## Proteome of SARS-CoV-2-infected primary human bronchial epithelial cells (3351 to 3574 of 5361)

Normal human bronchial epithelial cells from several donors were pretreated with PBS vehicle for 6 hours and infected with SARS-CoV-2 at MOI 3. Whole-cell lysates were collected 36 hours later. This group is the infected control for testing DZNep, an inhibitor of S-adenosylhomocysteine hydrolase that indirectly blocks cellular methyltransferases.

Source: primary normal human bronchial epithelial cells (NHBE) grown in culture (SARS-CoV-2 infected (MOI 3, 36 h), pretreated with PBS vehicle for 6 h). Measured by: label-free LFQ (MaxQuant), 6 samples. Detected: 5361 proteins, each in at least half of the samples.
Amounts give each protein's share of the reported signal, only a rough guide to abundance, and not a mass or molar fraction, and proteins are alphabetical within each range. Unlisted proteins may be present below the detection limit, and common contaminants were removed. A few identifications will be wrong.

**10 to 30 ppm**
4-aminobutyrate aminotransferase, mitochondrial (ABAT); Disintegrin and metalloproteinase domain-containing protein 17 (ADAM17); ATPase family gene 2 protein homolog A (AFG2A); MICOS complex subunit MIC27 (APOOL); ATP synthase F(0) complex subunit k, mitochondrial (ATP5MK); Lipid droplet-regulating VLDL assembly factor AUP1 (AUP1); Mitochondrial chaperone BCS1 (BCS1L); Coiled-coil domain-containing protein 186 (CCDC186); Coiled-coil domain-containing protein 86 (CCDC86); Vacuolar fusion protein CCZ1 homolog (CCZ1/CCZ1B); CD276 antigen (CD276); Cell adhesion molecule CEACAM6 (CEACAM6); Bifunctional coenzyme A synthase (COASY); Cytochrome c oxidase assembly protein COX20, mitochondrial (COX20); Copine-8 (CPNE8); Cystatin-C (CST3); RNA polymerase II subunit A C-terminal domain phosphatase (CTDP1); Spliceosome-associated protein CWC27 homolog (CWC27); Coxsackievirus and adenovirus receptor (CXADR); Disabled homolog 2-interacting protein (DAB2IP); Diacylglycerol O-acyltransferase 1 (DGAT1); Disco-interacting protein 2 homolog A (DIP2A); DnaJ homolog subfamily C member 2 (DNAJC2); Dedicator of cytokinesis protein 1 (DOCK1); Dolichol-phosphate mannosyltransferase subunit 3 (DPM3); Egl nine homolog 1 (EGLN1); EH domain-containing protein 3 (EHD3).
eIF-2-alpha kinase GCN2 (EIF2AK4); Engulfment and cell motility protein 3 (ELMO3); Exosome complex component MTR3 (EXOSC6); FAS-associated factor 1 (FAF1); FERM domain-containing protein 6 (FRMD6); GRB2-associated-binding protein 1 (GAB1); Gigaxonin (GAN); Transcriptional repressor p66-beta (GATAD2B); Golgi membrane protein 1 (GOLM1); Glycerophosphocholine phosphodiesterase GPCPD1 (GPCPD1); G-patch domain and KOW motifs-containing protein (GPKOW); Gasdermin-A (GSDMA); GTP-binding protein 4 (GTPBP4); Haloacid dehalogenase-like hydrolase domain-containing protein 3 (HDHD3); 11-beta-hydroxysteroid dehydrogenase 1 (HSD11B1); Interferon-induced protein with tetratricopeptide repeats 5 (IFIT5); Integrator complex subunit 6 (INTS6); Insulin receptor substrate 1 (IRS1); Transcription factor JunB (JUNB); Protein KHNYN (KHNYN); Importin subunit alpha-1 (KPNA2); Leucine--tRNA ligase, mitochondrial (LARS2); Ribosomal biogenesis protein LAS1L (LAS1L); RNA polymerase-associated protein LEO1 (LEO1); Phospholysine phosphohistidine inorganic pyrophosphate phosphatase (LHPP); Lysophosphatidylcholine acyltransferase 1 (LPCAT1); Leucine-rich repeat-containing protein 1 (LRRC1).
m-AAA protease-interacting protein 1, mitochondrial (MAIP1); E3 ubiquitin-protein ligase makorin-2 (MKRN2); Large ribosomal subunit protein uL16m (MRPL16); Large ribosomal subunit protein mL46 (MRPL46); Small ribosomal subunit protein mS33 (MRPS33); Small ribosomal subunit protein bS6m (MRPS6); RNA-binding protein Musashi homolog 2 (MSI2); Phosphatidylinositol-3,5-bisphosphate 3-phosphatase MTMR3 (MTMR3); Neudesin (NENF); NF-kappa-B-repressing factor (NKRF); Nucleolar protein 16 (NOP16); Ribosome biogenesis protein NOP53 (NOP53); Neurogenic locus notch homolog protein 2 (NOTCH2); NAD-capped RNA hydrolase NUDT12 (NUDT12); Nucleotide triphosphate diphosphatase NUDT15 (NUDT15); U8 snoRNA-decapping enzyme (NUDT16); Nucleoporin NUP188 (NUP188); Nucleoporin Nup37 (NUP37); 5-oxoprolinase (OPLAH); Oxysterol-binding protein-related protein 1 (OSBPL1A); Phosphoglycerate kinase 2 (PGK2); Plexin-A2 (PLXNA2); Phosphomevalonate kinase (PMVK); Protein phosphatase 1 regulatory subunit 12C (PPP1R12C); Serine/threonine-protein phosphatase 2A 56 kDa regulatory subunit alpha isoform (PPP2R5A); Serine/threonine-protein phosphatase 4 regulatory subunit 3A (PPP4R3A); 5'-AMP-activated protein kinase subunit beta-2 (PRKAB2).
Ras-related protein Rab-12 (RAB12); Ras association domain-containing protein 7 (RASSF7); RNA-binding protein 27 (RBM27); Rho-related GTP-binding protein RhoF (RHOF); RING finger protein 214 (RNF214); Replication protein A 70 kDa DNA-binding subunit (RPA1); Ribosomal protein uL30-like (RPL7L1); Ribosomal RNA-processing protein 7 homolog A (RRP7A); N-terminal kinase-like protein (SCYL1); Selenoprotein W (SELENOW); SH2 domain-containing protein 5 (SH2D5); Protein Shroom3 (SHROOM3); Solute carrier family 12 member 2 (SLC12A2); SLC35A4 upstream open reading frame protein (SLC35A4); High affinity cationic amino acid transporter 1 (SLC7A1); Sphingomyelin phosphodiesterase 4 (SMPD4); SNARE-associated protein Snapin (SNAPIN); Sorting nexin-15 (SNX15); Transcription factor SOX-8 (SOX8/SOX9); Serine/arginine-rich splicing factor 6 (SRSF6); Syntaxin-6 (STX6); Symplekin (SYMPK); Synergin gamma (SYNRG); TRPM8 channel-associated factor 2 (TCAF2); Transmembrane protein 87A (TMEM87A); Tumor necrosis factor alpha-induced protein 8 (TNFAIP8); Trafficking protein particle complex subunit 3 (TRAPPC3).
Thioredoxin reductase 2, mitochondrial (TXNRD2); Upstream-binding protein 1 (UBP1); Uroplakin-3b-like protein 2 (UPK3BL2/UPK3BL1); Unconventional prefoldin RPB5 interactor 1 (URI1); Serine/threonine-protein kinase VRK2 (VRK2); WD repeat and FYVE domain-containing protein 1 (WDFY1); WD repeat-containing protein 37 (WDR37); Abscission/NoCut checkpoint regulator (ZFYVE19).

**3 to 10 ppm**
Angio-associated migratory cell protein (AAMP); 2-aminoethanethiol dioxygenase (ADO); Methylmalonate-semialdehyde/malonate-semialdehyde dehydrogenase [acylating], mitochondrial (ALDH6A1); Chitobiosyldiphosphodolichol beta-mannosyltransferase (ALG1); Arf-GAP with Rho-GAP domain, ANK repeat and PH domain-containing protein 1 (ARAP1); Brefeldin A-inhibited guanine nucleotide-exchange protein 2 (ARFGEF2); Rho GTPase-activating protein 21 (ARHGAP21); Rho guanine nucleotide exchange factor 17 (ARHGEF17); Splicing regulator ARVCF (ARVCF).
Arf-GAP with SH3 domain, ANK repeat and PH domain-containing protein 1 (ASAP1); Ubiquitin-like modifier-activating enzyme ATG7 (ATG7); Pre-mRNA-splicing factor SPF27 (BCAS2); 2-oxoisovalerate dehydrogenase subunit alpha, mitochondrial (BCKDHA); Myc box-dependent-interacting protein 1 (BIN1); Biogenesis of lysosome-related organelles complex 1 subunit 5 (BLOC1S5); Glycoprotein-N-acetylgalactosamine 3-beta-galactosyltransferase 1 (C1GALT1); Carbonic anhydrase 13 (CA13); Mitochondrial potassium channel (CCDC51).
Cdc42 effector protein 4 (CDC42EP4); Cyclin-dependent kinase 17 (CDK17); Mitochondrial intermembrane space import and assembly protein 40 (CHCHD4); Charged multivesicular body protein 1a (CHMP1A); Chloride channel CLIC-like protein 1 (CLCC1); Conserved oligomeric Golgi complex subunit 1 (COG1); Conserved oligomeric Golgi complex subunit 6 (COG6); Cysteine-rich C-terminal protein 1 (CRCT1); CBP80/20-dependent translation initiation factor (CTIF).
Growth-regulated alpha protein (CXCL1); Cytochrome b-245 light chain (CYBA); mRNA-decapping enzyme 1A (DCP1A); DnaJ homolog subfamily B member 12 (DNAJB12); ER degradation-enhancing alpha-mannosidase-like protein 3 (EDEM3); Translation initiation factor eIF2B subunit alpha (EIF2B1); Exosome complex component RRP42 (EXOSC7); Protein FAM210A (FAM210A); Ferrochelatase, mitochondrial (FECH).
Pre-mRNA 3'-end-processing factor FIP1 (FIP1L1); Peptidyl-prolyl cis-trans isomerase FKBP11 (FKBP11); Peptidyl-prolyl cis-trans isomerase FKBP14 (FKBP14); Fos-related antigen 1 (FOSL1); tRNA (cytidine(32)/guanosine(34)-2'-O)-methyltransferase (FTSJ1); Galactose-1-phosphate uridylyltransferase (GALT); ADP-ribosylation factor-binding protein GGA3 (GGA3); Growth hormone-inducible transmembrane protein (GHITM); Golgi SNAP receptor complex member 2 (GOSR2).
Iduronate 2-sulfatase (IDS); Integrator complex subunit 3 (INTS3); Membrane-bound acylglycerophosphatidylinositol O-acyltransferase MBOAT7 (MBOAT7); Alpha-1,6-mannosyl-glycoprotein 2-beta-N-acetylglucosaminyltransferase (MGAT2); [F-actin]-monooxygenase MICAL2 (MICAL2); GATOR2 complex protein MIOS (MIOS); Large ribosomal subunit protein bL28m (MRPL28); Large ribosomal subunit protein mL48 (MRPL48); Small ribosomal subunit protein uS3m (MRPS24).
ATP synthase F(0) complex subunit 8 (MT-ATP8); Alpha-N-acetylgalactosaminidase (NAGA); NADH dehydrogenase [ubiquinone] 1 alpha subcomplex assembly factor 4 (NDUFAF4); Negative elongation factor A (NELFA); 60S ribosomal export protein NMD3 (NMD3); Inositol polyphosphate 5-phosphatase OCRL (OCRL); Oxysterol-binding protein-related protein 10 (OSBPL10); Protein PALS2 (PALS2); GPI-anchor transamidase (PIGK).
Phosphatidylinositol 3-kinase regulatory subunit beta (PIK3R2); Tissue-type plasminogen activator (PLAT); Pleckstrin homology domain-containing family M member 1 (PLEKHM1); DNA-directed RNA polymerases I and III subunit RPAC2 (POLR1D); Phosphatidylserine synthase 2 (PTDSS2); Rab GTPase-binding effector protein 1 (RABEP1); Retinol dehydrogenase 14 (RDH14); E3 ubiquitin-protein ligase RING1 (RING1); Ribosomal RNA processing protein 1 homolog B (RRP1B).
Ribosomal RNA-processing protein 8 (RRP8); Protein Smaug homolog 2 (SAMD4B); Protein SCO2 homolog, mitochondrial (SCO2); Sialate O-acetylesterase (SIAE); Nonsense-mediated mRNA decay factor SMG8 (SMG8); Survival of motor neuron-related-splicing factor 30 (SMNDC1); Son of sevenless homolog 1 (SOS1); Sperm-associated antigen 1 (SPAG1); TBC1 domain family member 15 (TBC1D15).
TBC1 domain family member 2B (TBC1D2B); Teneurin-2 (TENM2); Testis-expressed protein 264 (TEX264); Protein THEMIS2 (THEMIS2); TIR domain-containing adapter molecule 1 (TICAM1); Transmembrane protein 179B (TMEM179B); Mitochondrial import receptor subunit TOM34 (TOMM34); E3 ubiquitin ligase TRAF3IP2 (TRAF3IP2); TNF receptor-associated factor 6 (TRAF6).
Tripartite motif-containing protein 26 (TRIM26); tRNA (guanine(37)-N(1))-methyltransferase (TRMT5); Tetraspanin-14 (TSPAN14); NEDD8-conjugating enzyme UBE2F (UBE2F); Ubiquitin-like protein 5 (UBL5); Ubiquitin-like protein 7 (UBL7); Uridine-cytidine kinase 2 (UCK2); Protein VAC14 homolog (VAC14); Vam6/Vps39-like protein (VPS39).
Vesicle transport through interaction with t-SNAREs homolog 1B (VTI1B); WD repeat-containing protein 3 (WDR3); WD repeat-containing protein 48 (WDR48); WD repeat-containing protein 91 (WDR91); Xaa-Pro aminopeptidase 3 (XPNPEP3); Protein YIPF6 (YIPF6); YTH domain-containing family protein 1 (YTHDF1); Zinc finger FYVE domain-containing protein 1 (ZFYVE1); NFX1-type zinc finger-containing protein 1 (ZNFX1).